PF3D7_1021500 (ATP-dependent RNA helicase), Plasmodium falciparum

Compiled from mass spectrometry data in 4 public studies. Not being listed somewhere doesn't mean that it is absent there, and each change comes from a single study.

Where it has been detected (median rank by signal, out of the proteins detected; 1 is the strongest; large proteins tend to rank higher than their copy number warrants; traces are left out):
* cultured cells (Plasmodium falciparum with Homo sapiens)	#1300 of 2500 (1 study)
* cultured cells	#1600 of 3800 (2 studies, 950 to 2200)
* asexual blood stage (Plasmodium falciparum with Homo sapiens)	#2000 of 5900 (1 study)
* gametocytes	#2300 of 4300 (1 study)

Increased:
* GD1 knockout vs wild type, day 3 [Plasmodium falciparum gametocytes in cultured human red blood cells]: 1.5x (n=5)